**Mus musculus Syce3 Synaptonemal complex central element protein 3**

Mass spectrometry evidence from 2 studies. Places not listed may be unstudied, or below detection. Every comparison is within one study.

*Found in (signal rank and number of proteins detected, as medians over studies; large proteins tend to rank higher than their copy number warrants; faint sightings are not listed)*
  round spermatids | no. 2900 of 7000 (1 study)
  testis | no. 4100 of 8400 (1 study)
  spermatocytes | no. 4400 of 7000 (1 study)

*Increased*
  round spermatids vs late diplotene spermatocytes [sorted male germ cells from mouse testis]: 4.1-fold (n=3)
  zygotene vs leptotene spermatocytes [sorted male germ cells from mouse testis]: 5.2-fold (n=3)

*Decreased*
  early diplotene vs late pachytene spermatocytes [sorted male germ cells from mouse testis]: 2.1-fold (n=3)